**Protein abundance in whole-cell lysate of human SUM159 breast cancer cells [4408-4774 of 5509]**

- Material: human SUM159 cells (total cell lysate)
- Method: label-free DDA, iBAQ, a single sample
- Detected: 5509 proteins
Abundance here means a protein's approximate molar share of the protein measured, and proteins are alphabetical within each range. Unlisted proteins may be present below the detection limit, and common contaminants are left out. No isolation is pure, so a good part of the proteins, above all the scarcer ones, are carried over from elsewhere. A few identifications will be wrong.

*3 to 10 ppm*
gene	accession	description	known location
ACSF2	Q96CM8	Medium-chain acyl-CoA ligase ACSF2, mitochondrial	mitochondrion
ACYP2	P14621	Acylphosphatase-2	
ADAM9	Q13443	Disintegrin and metalloproteinase domain-containing protein 9	cell membrane and secreted
ADAP1	O75689	Arf-GAP with dual PH domain-containing protein 1	nucleus and cytoplasm
AFAP1	Q8N556	Actin filament-associated protein 1	cytoplasm and cytoskeleton
AFDN	P55196	Afadin	cell junction and adherens junction
ALG13	A0A087WT15	UDP-N-acetylglucosamine transferase subunit ALG13	
ANAPC2	Q9UJX6	Anaphase-promoting complex subunit 2	
AP1S2	P56377	AP-1 complex subunit sigma-2	Golgi and cytoplasmic vesicle membrane
ARAP1	Q96P48	Arf-GAP with Rho-GAP domain, ANK repeat and PH domain-containing protein 1	cytoplasm and Golgi
ARHGEF18	Q6ZSZ5	Rho guanine nucleotide exchange factor 18	cytoplasm and cytoskeleton
ARHGEF7	Q14155	Rho guanine nucleotide exchange factor 7	cell junction and focal adhesion
ARRB1	P49407	Beta-arrestin-1	cytoplasm and nucleus
ASAP2	O43150	Arf-GAP with SH3 domain, ANK repeat and PH domain-containing protein 2	cytoplasm and Golgi
ATF7/ATF2/CREB5	P17544	Cyclic AMP-dependent transcription factor ATF-7	nucleus and nucleoplasm
B4GAT1	O43505	Beta-1,4-glucuronyltransferase 1	Golgi
BIRC6	Q9NR09	Dual E2 ubiquitin-conjugating enzyme/E3 ubiquitin-protein ligase BIRC6	Golgi and endosome
BORCS6	Q96GS4	BLOC-1-related complex subunit 6	lysosome
BSDC1	Q9NW68	BSD domain-containing protein 1	
C11orf54	Q9H0W9	Ester hydrolase C11orf54	nucleus and cytoplasm
CAMK2G	Q13555	Calcium/calmodulin-dependent protein kinase type II subunit gamma	sarcoplasmic reticulum membrane
CCDC134	Q9H6E4	Coiled-coil domain-containing protein 134	endoplasmic reticulum and secreted
CCDC83	Q8IWF9	Coiled-coil domain-containing protein 83	
CCNL1	Q9UK58	Cyclin-L1	nucleus and nucleoplasm
CDC37L1	Q7L3B6	Hsp90 co-chaperone Cdc37-like 1	cytoplasm
CEP41	Q9BYV8	Centrosomal protein of 41 kDa	cytoplasm and cytoskeleton
CGAS	Q8N884	Cyclic GMP-AMP synthase	nucleus and chromosome
CHAMP1	Q96JM3	Chromosome alignment-maintaining phosphoprotein 1	nucleus and chromosome
CHD1	O14646	Chromodomain-helicase-DNA-binding protein 1	nucleus and cytoplasm
CLCN3/CLCN5/CLCN4	P51790	H(+)/Cl(-) exchange transporter 3	early endosome membrane and late endosome membrane
COG3	Q96JB2	Conserved oligomeric Golgi complex subunit 3	Golgi
COG4	Q9H9E3	Conserved oligomeric Golgi complex subunit 4	cytoplasm and cytosol
COL6A1	P12109	Collagen alpha-1(VI) chain	secreted and extracellular space
COMTD1	Q86VU5	Catechol O-methyltransferase domain-containing protein 1	membrane
COQ7	Q99807	NADPH-dependent 3-demethoxyubiquinone 3-hydroxylase, mitochondrial	mitochondrion and nucleus
DECR2	Q9NUI1	Peroxisomal 2,4-dienoyl-CoA reductase [(3E)-enoyl-CoA-producing]	peroxisome
DERPC	P0CG12	Decreased expression in renal and prostate cancer protein	nucleus
DGLUCY	Q7Z3D6	D-glutamate cyclase, mitochondrial	mitochondrion
DGUOK	Q16854	Deoxyguanosine kinase, mitochondrial	mitochondrion
DHX34	Q14147	Probable ATP-dependent RNA helicase DHX34	
DOCK2	Q92608	Dedicator of cytokinesis protein 2	endomembrane system and cytoplasm
DPY19L1	Q2PZI1	Protein C-mannosyl-transferase DPY19L1	endoplasmic reticulum
DVL2/DVL3	O14641	Segment polarity protein dishevelled homolog DVL-2	cell membrane and cytoplasm
DZIP1	Q86YF9	Cilium assembly protein DZIP1	cytoplasm and cytoskeleton
EHBP1L1	Q8N3D4	EH domain-binding protein 1-like protein 1	endosome
EHMT1	Q9H9B1	Histone-lysine N-methyltransferase EHMT1	nucleus and chromosome
EIF2AK4	Q9P2K8	eIF-2-alpha kinase GCN2	cytoplasm
EPB41L1	Q9H4G0	Band 4.1-like protein 1	cytoplasm and cytoskeleton
ERCC3	P19447	General transcription and DNA repair factor IIH helicase/translocase subunit XPB	nucleus
ERCC6L	Q2NKX8	DNA excision repair protein ERCC-6-like	chromosome and centromere
FAM98C	Q17RN3	Protein FAM98C	
FBXL18	Q96ME1	F-box/LRR-repeat protein 18	
FBXL20	Q96IG2	F-box/LRR-repeat protein 20	cytoplasm
FLAD1	Q8NFF5	FAD synthase	mitochondrion and cytoplasm
FNDC3A	Q9Y2H6	Fibronectin type-III domain-containing protein 3A	Golgi
GALT	P07902	Galactose-1-phosphate uridylyltransferase	
GAN	Q9H2C0	Gigaxonin	cytoplasm and cytoskeleton
GATB	O75879	Glutamyl-tRNA(Gln) amidotransferase subunit B, mitochondrial	mitochondrion
GCC2	Q8IWJ2	GRIP and coiled-coil domain-containing protein 2	cytoplasm and Golgi
GDAP1	Q8TB36	Ganglioside-induced differentiation-associated protein 1	mitochondrion and cytoplasm
GFER	P55789	FAD-linked sulfhydryl oxidase ALR	mitochondrion and cytoplasm
GLA	P06280	Alpha-galactosidase A	lysosome
GNE	Q9Y223	Bifunctional UDP-N-acetylglucosamine 2-epimerase/N-acetylmannosamine kinase	cytoplasm and cytosol
GOLGA6L7	A0A1B0GV03	Golgin subfamily A member 6-like protein 7	
GOLGA7	Q7Z5G4	Golgin subfamily A member 7	Golgi
GOLGB1	Q14789	Golgin subfamily B member 1	Golgi
GOLM2	Q6P4E1	Protein GOLM2	membrane
GPNMB	Q14956	Transmembrane glycoprotein NMB	cell membrane and melanosome membrane
GPR180	Q86V85	Integral membrane protein GPR180	membrane
GRK2	P25098	Beta-adrenergic receptor kinase 1	cytoplasm and cell membrane
GRPEL2	Q8TAA5	GrpE protein homolog 2, mitochondrial	mitochondrion
GTPBP3	Q969Y2	5-taurinomethyluridine-[tRNA] synthase subunit GTPB3, mitochondrial	mitochondrion and cytoplasm
HDAC7	Q8WUI4	Histone deacetylase 7	nucleus and cytoplasm
HECTD3	Q5T447	E3 ubiquitin-protein ligase HECTD3	cytoplasm and perinuclear region
HSPA13	P48723	Heat shock 70 kDa protein 13	microsome and endoplasmic reticulum
IFIT1	P09914	Antiviral innate immune response effector IFIT1	cytoplasm
INO80	Q9ULG1	Chromatin-remodeling ATPase INO80	cytoplasm and nucleus
INPP5D	Q92835	Phosphatidylinositol 3,4,5-trisphosphate 5-phosphatase 1	cytoplasm and cell membrane
INTS8	Q75QN2	Integrator complex subunit 8	nucleus and chromosome
IRAK1	P51617	Interleukin-1 receptor-associated kinase 1	cytoplasm and nucleus
IREB2	P48200	Iron-responsive element-binding protein 2	cytoplasm
ITPR1	Q14643	Inositol 1,4,5-trisphosphate-gated calcium channel ITPR1	endoplasmic reticulum and cytoplasmic vesicle
ITPRIP	Q8IWB1	Inositol 1,4,5-trisphosphate receptor-interacting protein	cell membrane and nucleus
KAT7	O95251	Histone acetyltransferase KAT7	nucleus and chromosome
KAT8	Q9H7Z6	Histone acetyltransferase KAT8	nucleus and chromosome
KIAA1671	Q9BY89	Uncharacterized protein KIAA1671	
KIF18A	Q8NI77	Kinesin-like protein KIF18A	cell projection and ruffle
KIF1B	O60333	Kinesin-like protein KIF1B	cytoplasm and cytoskeleton
KIF1C	O43896	Kinesin-like protein KIF1C	cytoplasm and cytoskeleton
LIMD1	Q9UGP4	LIM domain-containing protein 1	cytoplasm and nucleus
LLGL1	Q15334	Lethal(2) giant larvae protein homolog 1	early endosome membrane and Golgi
LONP2	Q86WA8	Lon protease homolog 2, peroxisomal	peroxisome
MAN2A1	Q16706	Alpha-mannosidase 2	Golgi
MAZ	P56270	Myc-associated zinc finger protein	nucleus
MED1	Q15648	Mediator of RNA polymerase II transcription subunit 1	nucleus
MED27	Q6P2C8	Mediator of RNA polymerase II transcription subunit 27	nucleus
MFGE8	Q08431	Lactadherin	membrane and secreted
MINPP1	Q9UNW1	Multiple inositol polyphosphate phosphatase 1	endoplasmic reticulum and secreted
MKNK1	Q9BUB5	MAP kinase-interacting serine/threonine-protein kinase 1	cytoplasm and nucleus
MLKL	Q8NB16	Mixed lineage kinase domain-like protein	cytoplasm and cell membrane
MPHOSPH8	Q99549	M-phase phosphoprotein 8	nucleus and chromosome
MRS2	Q9HD23	Magnesium transporter MRS2 homolog, mitochondrial	mitochondrion
MSH3	P20585	DNA mismatch repair protein Msh3	
MTCL1	Q9Y4B5	Microtubule cross-linking factor 1	lateral cell membrane and apical cell membrane
MUL1	Q969V5	Mitochondrial ubiquitin ligase activator of NFKB 1	mitochondrion and peroxisome
MYLK	Q15746	Myosin light chain kinase, smooth muscle	cytoplasm and cell projection
MYO9B	Q13459	Unconventional myosin-IXb	cytoplasm and cell cortex
NAA30	Q147X3	N-alpha-acetyltransferase 30	cytoplasm and nucleus
NCAPD3	P42695	Condensin-2 complex subunit D3	nucleus
NDUFAF3	Q9BU61	NADH dehydrogenase [ubiquinone] 1 alpha subcomplex assembly factor 3	nucleus and mitochondrion
NEDD4	P46934	E3 ubiquitin-protein ligase NEDD4	cytoplasm and nucleus
NEK6	Q9HC98	Serine/threonine-protein kinase Nek6	cytoplasm and nucleus
NKAPD1	Q6ZUT1	Uncharacterized protein NKAPD1	
NMT2	O60551	Glycylpeptide N-tetradecanoyltransferase 2	cytoplasm and membrane
NRBF2	Q96F24	Nuclear receptor-binding factor 2	nucleus and cytoplasm
NSMCE3	Q96MG7	Non-structural maintenance of chromosomes element 3 homolog	cytoplasm and nucleus
OGFOD3	Q6PK18	2-oxoglutarate and iron-dependent oxygenase domain-containing protein 3	membrane
OTUD5	Q96G74	OTU domain-containing protein 5	nucleus
PAK4	O96013	Serine/threonine-protein kinase PAK 4	cytoplasm
PCIF1	Q9H4Z3	mRNA (2'-O-methyladenosine-N(6)-)-methyltransferase	nucleus
PDPR	Q8NCN5	Pyruvate dehydrogenase phosphatase regulatory subunit, mitochondrial	mitochondrion
PHACTR4	Q8IZ21	Phosphatase and actin regulator 4	cytoplasm and cell projection
PI4KA	P42356	Phosphatidylinositol 4-kinase alpha	cytoplasm and cell membrane
PIK3C2A	O00443	Phosphatidylinositol 4-phosphate 3-kinase C2 domain-containing subunit alpha	cell membrane and cytoplasmic vesicle
PLAU	P00749	Urokinase-type plasminogen activator	secreted
POGLUT2	Q6UW63	Protein O-glucosyltransferase 2	endoplasmic reticulum
POGZ	Q7Z3K3	Pogo transposable element with ZNF domain	nucleus and chromosome
PPP4R3B	Q5MIZ7	Serine/threonine-protein phosphatase 4 regulatory subunit 3B	cytoplasm and cytoskeleton
PTOV1	Q86YD1	Prostate tumor-overexpressed gene 1 protein	cytoplasm and nucleus
PTPRE	P23469	Receptor-type tyrosine-protein phosphatase epsilon	cell membrane and cytoplasm
PUM2	A0A0C4DG68	Pumilio RNA binding family member 2	
RAB24	Q969Q5	Ras-related protein Rab-24	cytoplasm and cytosol
RAB3A	P20336	Ras-related protein Rab-3A	cytoplasm and cytosol
RASSF5	Q8WWW0	Ras association domain-containing protein 5	cytoplasm and cytoskeleton
RBM5	P52756	RNA-binding protein 5	nucleus
RELB	Q01201	Transcription factor RelB	nucleus and cytoplasm
RELCH	Q9P260	RAB11-binding protein RELCH	recycling endosome and Golgi
RETREG2	Q8NC44	Reticulophagy regulator 2	endoplasmic reticulum
RETREG3	Q86VR2	Reticulophagy regulator 3	endoplasmic reticulum
RMC1	Q96DM3	Regulator of MON1-CCZ1 complex	lysosome and late endosome membrane
RNF220	Q5VTB9	E3 ubiquitin-protein ligase RNF220	cytoplasm and nucleus
RRN3/RRN3P2	Q9NYV6	RNA polymerase I-specific transcription initiation factor RRN3	nucleus and nucleolus
RRP36	Q96EU6	Ribosomal RNA processing protein 36 homolog	nucleus and nucleolus
RSAD1	Q9HA92	Radical S-adenosyl methionine domain-containing protein 1, mitochondrial	mitochondrion
SEC62	Q99442	Translocation protein SEC62	endoplasmic reticulum
SEL1L	Q9UBV2	Protein sel-1 homolog 1	endoplasmic reticulum
SELENOH	Q8IZQ5	Selenoprotein H	
SELENOO	Q9BVL4	Protein adenylyltransferase SelO, mitochondrial	mitochondrion
SELENOS	Q9BQE4	Selenoprotein S	endoplasmic reticulum and cytoplasm
SIRPA/SIRPB1	P78324	Tyrosine-protein phosphatase non-receptor type substrate 1	membrane
SLC25A46	Q96AG3	Mitochondrial outer membrane protein SLC25A46	mitochondrion
SLC30A6	Q6NXT4	Zinc transporter 6	Golgi
SMARCD1	Q96GM5	SWI/SNF-related matrix-associated actin-dependent regulator of chromatin subfamily D member 1	nucleus
SMG6	Q86US8	Telomerase-binding protein EST1A	nucleus and nucleolus
SPAG5	Q96R06	Sperm-associated antigen 5	cytoplasm and cytoskeleton
SPG7	Q9UQ90	Mitochondrial inner membrane m-AAA protease component paraplegin	mitochondrion
SSNA1	O43805	Microtubule nucleation factor SSNA1	nucleus and cytoplasm
STARD9	Q9P2P6	StAR-related lipid transfer protein 9	cytoplasm and cytoskeleton
STK38	Q15208	Serine/threonine-protein kinase 38	nucleus and cytoplasm
STK38L	Q9Y2H1	Serine/threonine-protein kinase 38-like	cytoplasm and cytoskeleton
STRIP2	Q9ULQ0	Striatin-interacting protein 2	cytoplasm
SULT1A1/SULT1A2	P50225	Sulfotransferase 1A1	cytoplasm
SYNRG	Q9UMZ2	Synergin gamma	cytoplasm and Golgi
TAOK1	Q7L7X3	Serine/threonine-protein kinase TAO1	cytoplasm
TAOK3	Q9H2K8	Serine/threonine-protein kinase TAO3	cytoplasm and cell membrane
TBC1D2	Q9BYX2	TBC1 domain family member 2A	cytoplasm and cytoplasmic vesicle
TBPL2	Q6SJ96	TATA box-binding protein-like 2	cytoplasm and nucleus
TCIRG1	Q13488	V-type proton ATPase 116 kDa subunit a 3	membrane
TFE3	P19532	Transcription factor E3	cytoplasm and cytosol
THNSL1	Q8IYQ7	Threonine synthase-like 1	
TLCD3A	Q8TBR7	TLC domain-containing protein 3A	cell membrane
TLE3	Q04726	Transducin-like enhancer protein 3	nucleus
TLK1/TLK2	Q9UKI8	Serine/threonine-protein kinase tousled-like 1	nucleus
TMEM184C	Q9NVA4	Transmembrane protein 184C	membrane
TMPPE	Q6ZT21	Transmembrane protein with metallophosphoesterase domain	membrane
TOP3B	O95985	DNA topoisomerase 3-beta-1	
TRADD	Q15628	Tumor necrosis factor receptor type 1-associated DEATH domain protein	nucleus and cytoplasm
TRAF2	Q12933	TNF receptor-associated factor 2	cytoplasm
TRAPPC13	A5PLN9	Trafficking protein particle complex subunit 13	
TRIO	O75962	Triple functional domain protein	cytoplasm and cell projection
TRUB2	O95900	Pseudouridylate synthase TRUB2, mitochondrial	mitochondrion
TSPYL1	Q9H0U9	Testis-specific Y-encoded-like protein 1	nucleus and nucleolus
TTI1	O43156	TELO2-interacting protein 1 homolog	cytoplasm
TUBGCP5	Q96RT8	Gamma-tubulin complex component 5	cytoplasm and cytoskeleton
UGCG	Q16739	Ceramide glucosyltransferase	Golgi
URGCP	Q8TCY9	Up-regulator of cell proliferation	cytoplasm and nucleus
USP19	O94966	Ubiquitin carboxyl-terminal hydrolase 19	endoplasmic reticulum
VPS39	Q96JC1	Vam6/Vps39-like protein	cytoplasm and lysosome
VWA8	A3KMH1	von Willebrand factor A domain-containing protein 8	mitochondrion and peroxisome
WDR13	Q9H1Z4	WD repeat-containing protein 13	nucleus
WDR37	Q9Y2I8	WD repeat-containing protein 37	cytoplasm and nucleus
WDSUB1	Q8N9V3	WD repeat, SAM and U-box domain-containing protein 1	
WIPF1	O43516	WAS/WASL-interacting protein family member 1	cytoplasmic vesicle and cytoplasm
YJU2	Q9BW85	Splicing factor YJU2	nucleus
YPEL5	P62699	Protein yippee-like 5	nucleus and cytoplasm
ZC3H4	Q9UPT8	Zinc finger CCCH domain-containing protein 4	chromosome
ZFAND5	O76080	AN1-type zinc finger protein 5	cytoplasm
ZNF787	Q6DD87	Zinc finger protein 787	nucleus

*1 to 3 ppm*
gene	protein id	description	known location
ACVR1B	P36896	Activin receptor type-1B	cell membrane
ADAM17	P78536	Disintegrin and metalloproteinase domain-containing protein 17	cell membrane
ADD2	P35612	Beta-adducin	cytoplasm and cytoskeleton
AGAP3	Q96P47	Arf-GAP with GTPase, ANK repeat and PH domain-containing protein 3	cytoplasm
AKAP17A	Q02040	A-kinase anchor protein 17A	nucleus
AKT2	P31751	RAC-beta serine/threonine-protein kinase	cytoplasm and nucleus
ANKRD17	O75179	Ankyrin repeat domain-containing protein 17	cytoplasm and nucleus
ARHGAP17	Q68EM7	Rho GTPase-activating protein 17	membrane and cytoplasm
ARHGAP5	Q13017	Rho GTPase-activating protein 5	cytoplasm and cell membrane
ARHGEF6	Q15052	Rho guanine nucleotide exchange factor 6	cell projection and lamellipodium
ARMC9	Q7Z3E5	LisH domain-containing protein ARMC9	cytoplasm and cytoskeleton
ARMH3	Q5T2E6	Armadillo-like helical domain-containing protein 3	Golgi and cytoplasm
ATAD2	Q6PL18	ATPase family AAA domain-containing protein 2	nucleus
ATP2B3	Q16720	Plasma membrane calcium-transporting ATPase 3	cell membrane and presynaptic cell membrane
BAK1	Q16611	Bcl-2 homologous antagonist/killer	mitochondrion
BCKDHB	P21953	2-oxoisovalerate dehydrogenase subunit beta, mitochondrial	mitochondrion
C17orf75	Q9HAS0	Protein Njmu-R1	Golgi and cytoplasmic vesicle
C1orf50	Q9BV19	Uncharacterized protein C1orf50	
CBS	P35520	Cystathionine beta-synthase	cytoplasm and nucleus
CCDC9	A0A2R8Y4Z8	Coiled-coil domain containing 9	
CCNDBP1	O95273	Cyclin-D1-binding protein 1	cytoplasm and nucleus
CDCA7	Q9BWT1	Cell division cycle-associated protein 7	nucleus and cytoplasm
CHD8	Q9HCK8	Chromodomain-helicase-DNA-binding protein 8	nucleus
COG2	Q14746	Conserved oligomeric Golgi complex subunit 2	Golgi
COG5	Q9UP83	Conserved oligomeric Golgi complex subunit 5	cytoplasm and cytosol
CPQ	Q9Y646	Carboxypeptidase Q	endoplasmic reticulum and Golgi
CUX1	Q13948	Protein CASP	Golgi
CYBA	P13498	Cytochrome b-245 light chain	cell membrane
CYBB	P04839	NADPH oxidase 2	cell membrane
DDAH2	O95865	Putative hydrolase DDAH2	cytoplasm and mitochondrion
DGKA	P23743	Diacylglycerol kinase alpha	cytoplasm and cytosol
DIDO1	Q9BTC0	Death-inducer obliterator 1	cytoplasm and nucleus
DOCK5	Q9H7D0	Dedicator of cytokinesis protein 5	cytoplasm and cell membrane
DUS3L	Q96G46	tRNA-dihydrouridine(47) synthase [NAD(P)(+)]-like	
ECT2	Q9H8V3	Protein ECT2	nucleus and cytoplasm
EP300	Q09472	Histone acetyltransferase p300	cytoplasm and nucleus
EPB41	P11171	Protein 4.1	cytoplasm and cytoskeleton
EPM2AIP1	Q7L775	EPM2A-interacting protein 1	endoplasmic reticulum
ERBIN	Q96RT1	Erbin	cell junction and hemidesmosome
EYA3	Q99504	Protein phosphatase EYA3	cytoplasm and nucleus
FAM114A1	Q8IWE2	Protein NOXP20	cytoplasm
FAM234A	Q9H0X4	Protein FAM234A	membrane
FPGS	Q05932	Folylpolyglutamate synthase, mitochondrial	mitochondrion and cytoplasm
GALNT1	Q10472	Polypeptide N-acetylgalactosaminyltransferase 1	Golgi and secreted
GALNT7	Q86SF2	N-acetylgalactosaminyltransferase 7	Golgi
GIT2	Q14161	ARF GTPase-activating protein GIT2	
GOLGA4	Q13439	Golgin subfamily A member 4	cytoplasm and Golgi
GPAM	Q9HCL2	Glycerol-3-phosphate acyltransferase 1, mitochondrial	mitochondrion
GPAT4	Q86UL3	Glycerol-3-phosphate acyltransferase 4	endoplasmic reticulum
GRK6/GRK5	P43250	G protein-coupled receptor kinase 6	membrane
HGFAC	Q04756	Hepatocyte growth factor activator serine protease	secreted
HPS3	Q969F9	BLOC-2 complex member HPS3	cytoplasm and cytosol
IFNGR1	P15260	Interferon gamma receptor 1	cell membrane
INTS5	Q6P9B9	Integrator complex subunit 5	nucleus and cytoplasm
IPO13	O94829	Importin-13	cytoplasm and nucleus
IQGAP3	Q86VI3	Ras GTPase-activating-like protein IQGAP3	
IRAK4	Q9NWZ3	Interleukin-1 receptor-associated kinase 4	cytoplasm
ITSN2	Q9NZM3	Intersectin-2	cytoplasm
KDM3B	Q7LBC6	Lysine-specific demethylase 3B	nucleus
KIAA1143	Q96AT1	Uncharacterized protein KIAA1143	
LAMC1	P11047	Laminin subunit gamma-1	secreted and extracellular space
LIAS	O43766	Lipoyl synthase, mitochondrial	mitochondrion
LPCAT2	Q7L5N7	Lysophosphatidylcholine acyltransferase 2	endoplasmic reticulum and Golgi
LRP1	Q07954	Prolow-density lipoprotein receptor-related protein 1	cell membrane and membrane
LRSAM1	Q6UWE0	E3 ubiquitin-protein ligase LRSAM1	cytoplasm
MALT1	Q9UDY8	Mucosa-associated lymphoid tissue lymphoma translocation protein 1	cytoplasm and perinuclear region
MAN2B1	O00754	Lysosomal alpha-mannosidase	lysosome
MAP3K2/MAP3K3	Q9Y2U5	Mitogen-activated protein kinase kinase kinase 2	cytoplasm and nucleus
MARS2	Q96GW9	Methionine--tRNA ligase, mitochondrial	mitochondrion
MEAK7	Q6P9B6	MTOR-associated protein MEAK7	membrane and cytoplasm
MED14	O60244	Mediator of RNA polymerase II transcription subunit 14	nucleus
MED23	Q9ULK4	Mediator of RNA polymerase II transcription subunit 23	nucleus
MEN1	O00255	Menin	nucleus
METTL2B	Q6P1Q9	tRNA N(3)-cytidine methyltransferase METTL2B	cytoplasm
MMP14	P50281	Matrix metalloproteinase-14	cell membrane and melanosome
MON1B	Q7L1V2	Vacuolar fusion protein MON1 homolog B	
MPDZ	O75970	Multiple PDZ domain protein	cell membrane and apical cell membrane
MTFMT	Q96DP5	Methionyl-tRNA formyltransferase, mitochondrial	mitochondrion
MTIF3	Q9H2K0	Translation initiation factor IF-3, mitochondrial	mitochondrion
NADSYN1	Q6IA69	Glutamine-dependent NAD(+) synthetase	
NFIX	Q14938	Nuclear factor 1 X-type	nucleus
NGLY1	Q96IV0	Peptide-N(4)-(N-acetyl-beta-glucosaminyl)asparagine amidase	cytoplasm
NMNAT1	Q9HAN9	Nicotinamide/nicotinic acid mononucleotide adenylyltransferase 1	nucleus
NOM1	Q5C9Z4	Nucleolar MIF4G domain-containing protein 1	nucleus and nucleolus
OSBPL2	Q9H1P3	Oxysterol-binding protein-related protein 2	cytoplasm and cytosol
OSBPL5	Q9H0X9	Oxysterol-binding protein-related protein 5	endoplasmic reticulum
OSGEPL1	Q9H4B0	tRNA N6-adenosine threonylcarbamoyltransferase, mitochondrial	mitochondrion
OTUD4	Q01804	OTU domain-containing protein 4	cytoplasm and nucleus
OVCA2	Q8WZ82	Esterase OVCA2	
PACSIN1	Q9BY11	Protein kinase C and casein kinase substrate in neurons protein 1	cytoplasm and cell projection
PAK1	Q13153	Serine/threonine-protein kinase PAK 1	cytoplasm and cell junction
PARP10	Q53GL7	Protein mono-ADP-ribosyltransferase PARP10	nucleus and nucleolus
PARP12	Q9H0J9	Protein mono-ADP-ribosyltransferase PARP12	nucleus and Golgi
PDK1	Q15118	[Pyruvate dehydrogenase (acetyl-transferring)] kinase isozyme 1, mitochondrial	mitochondrion
PGS1	Q32NB8	CDP-diacylglycerol--glycerol-3-phosphate 3-phosphatidyltransferase, mitochondrial	mitochondrion
PIP4P1	Q86T03	Type 1 phosphatidylinositol 4,5-bisphosphate 4-phosphatase	late endosome membrane and lysosome
PLA2G4C	Q9UP65	Cytosolic phospholipase A2 gamma	cell membrane and endoplasmic reticulum
PLCH1	Q4KWH8	1-phosphatidylinositol 4,5-bisphosphate phosphodiesterase eta-1	cytoplasm and membrane
PNPLA6	Q8IY17	Patatin-like phospholipase domain-containing protein 6	endoplasmic reticulum
POFUT2	Q9Y2G5	GDP-fucose protein O-fucosyltransferase 2	endoplasmic reticulum and Golgi
POLG	P54098	DNA polymerase subunit gamma-1	mitochondrion
PRKAB1	Q9Y478	5'-AMP-activated protein kinase subunit beta-1	
PRKD2	Q9BZL6	Serine/threonine-protein kinase D2	cytoplasm and cell membrane
PSRC1	Q6PGN9	Proline/serine-rich coiled-coil protein 1	cytoplasm and cytoskeleton
PTDSS2	Q9BVG9	Phosphatidylserine synthase 2	endoplasmic reticulum
PTPMT1	Q8WUK0	Phosphatidylglycerophosphatase and protein-tyrosine phosphatase 1	mitochondrion
PTPRC	P08575	Receptor-type tyrosine-protein phosphatase C	cell membrane and membrane raft
PUS7L	Q9H0K6	Pseudouridylate synthase PUS7L	
PYGL	P06737	Glycogen phosphorylase, liver form	cytoplasm and cytosol
RABEPK	Q7Z6M1	Rab9 effector protein with kelch motifs	cytoplasm and endosome membrane
RAD9A	Q99638	Cell cycle checkpoint control protein RAD9A	nucleus
RASA3	Q14644	Ras GTPase-activating protein 3	cell membrane
RBM45	Q8IUH3	RNA-binding protein 45	cytoplasm and nucleus
RIPK1	Q13546	Receptor-interacting serine/threonine-protein kinase 1	cytoplasm and cell membrane
RPAP1	Q9BWH6	RNA polymerase II-associated protein 1	nucleus
RPAP2	Q8IXW5	Putative RNA polymerase II subunit B1 CTD phosphatase RPAP2	cytoplasm and nucleus
RUFY4	Q6ZNE9	RUN and FYVE domain-containing protein 4	cytoplasmic vesicle and autophagosome
RUNX1	Q01196	Runt-related transcription factor 1	nucleus
SATB1	Q01826	DNA-binding protein SATB1	nucleus and pml body
SCLY	Q96I15	Selenocysteine lyase	cytoplasm and cytosol
SCML2	Q9UQR0	Sex comb on midleg-like protein 2	nucleus
SERINC1	Q9NRX5	Serine incorporator 1	endoplasmic reticulum
SGMS1	Q86VZ5	Phosphatidylcholine:ceramide cholinephosphotransferase 1	Golgi
SH3BP1	Q9Y3L3	SH3 domain-binding protein 1	cell projection and cell junction
SHKBP1	Q8TBC3	SH3KBP1-binding protein 1	lysosome
SIRT5	Q9NXA8	NAD-dependent protein deacylase sirtuin-5, mitochondrial	mitochondrion and cytoplasm
SKA1	Q96BD8	SKA complex subunit 1	cytoplasm and cytoskeleton
SLC19A1	P41440	Reduced folate transporter	cell membrane and apical cell membrane
SLMAP	Q14BN4	Sarcolemmal membrane-associated protein	cell membrane and sarcolemma
SMARCAL1	Q9NZC9	SWI/SNF-related matrix-associated actin-dependent regulator of chromatin subfamily A-like protein 1	nucleus
SOWAHC	Q53LP3	Ankyrin repeat domain-containing protein SOWAHC	
SPECC1L	Q69YQ0	Cytospin-A	cytoplasm and cytoskeleton
SPIN1	Q9Y657	Spindlin-1	nucleus and nucleolus
SRPK2	P78362	SRSF protein kinase 2	cytoplasm and nucleus
STK11	Q15831	Serine/threonine-protein kinase STK11	nucleus and cytoplasm
STK11IP	Q8N1F8	Serine/threonine-protein kinase 11-interacting protein	cytoplasm
STK26	Q9P289	Serine/threonine-protein kinase 26	cytoplasm and Golgi
SYNPO	Q8N3V7	Synaptopodin	cytoplasm and cytoskeleton
TAF2	Q6P1X5	Transcription initiation factor TFIID subunit 2	nucleus
TAF5	Q15542	Transcription initiation factor TFIID subunit 5	nucleus
TANGO6	Q9C0B7	Transport and Golgi organization protein 6 homolog	membrane
TES	Q9UGI8	Testin	cytoplasm and cell junction
TFIP11	Q9UBB9	Tuftelin-interacting protein 11	cytoplasm and nucleus
TIPIN	Q9BVW5	TIMELESS-interacting protein	cytoplasm and nucleus
TMED8	Q6PL24	Protein TMED8	
TMEM65	Q6PI78	Transmembrane protein 65	cell membrane and mitochondrion
TMF1	P82094	TATA element modulatory factor	cytoplasm and nucleus
TNPO2	O14787	Transportin-2	cytoplasm and nucleus
TOPBP1	Q92547	DNA topoisomerase 2-binding protein 1	nucleus and chromosome
TRMT2A	Q8IZ69	tRNA (uracil-5-)-methyltransferase homolog A	cytoplasm and cytosol
TTC7A	Q9ULT0	Tetratricopeptide repeat protein 7A	cytoplasm and cell membrane
UACA	Q9BZF9	Uveal autoantigen with coiled-coil domains and ankyrin repeats	nucleus and cytoplasm
UBE2E2/UBE2E3	Q96LR5	Ubiquitin-conjugating enzyme E2 E2	
UBR2	Q8IWV8	E3 ubiquitin-protein ligase UBR2	nucleus and chromosome
UHRF2	Q96PU4	E3 ubiquitin-protein ligase UHRF2	nucleus and chromosome
UNC93B1	Q9H1C4	Protein unc-93 homolog B1	endoplasmic reticulum and endosome
UPRT	Q96BW1	Uracil phosphoribosyltransferase homolog	cytoplasm and nucleus
USF2	Q15853	Upstream stimulatory factor 2	nucleus
USP1	O94782	Ubiquitin carboxyl-terminal hydrolase 1	nucleus
VPS50	Q96JG6	Syndetin	recycling endosome and membrane
WAC	Q9BTA9	WW domain-containing adapter protein with coiled-coil	nucleus
WDR73	Q6P4I2	Integrator complex assembly factor WDR73	cytoplasm and cytoskeleton
XPC	Q01831	DNA repair protein complementing XP-C cells	nucleus and chromosome
XRN1	Q8IZH2	5'-3' exoribonuclease 1	cytoplasm
ZDHHC5	Q9C0B5	Palmitoyltransferase ZDHHC5	cell membrane and synapse
ZMYM4	Q5VZL5	Zinc finger MYM-type protein 4	
ZNF280C	Q8ND82	Zinc finger protein 280C	nucleus
ZWILCH	Q9H900	Protein zwilch homolog	chromosome and centromere
ZYG11B	Q9C0D3	Protein zyg-11 homolog B	cytoplasm